**Os05g0543200 Os05g0543200 protein, Oryza sativa**

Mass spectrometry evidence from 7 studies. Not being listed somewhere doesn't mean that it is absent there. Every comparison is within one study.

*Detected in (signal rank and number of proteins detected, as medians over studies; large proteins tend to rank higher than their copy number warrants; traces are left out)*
- cultured cells — rank 270 of 1900 (1 study)
- leaf — rank 680 of 7700 (4 studies, 540 to 1700)
- shoot — rank 540 of 4300 (1 study)
- seed — rank 740 of 6000 (1 study)
- shoot (Oryza sativa with Rhizoctonia solani) — rank 640 of 4300 (1 study)
- seedling — rank 940 of 4200 (1 study)

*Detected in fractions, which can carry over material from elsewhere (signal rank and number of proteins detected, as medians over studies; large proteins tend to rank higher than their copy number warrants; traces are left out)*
- shoot, extracellular vesicles (Oryza sativa with Rhizoctonia solani) — rank 360 of 3300 (1 study)
- shoot, extracellular vesicles — rank 430 of 3900 (1 study)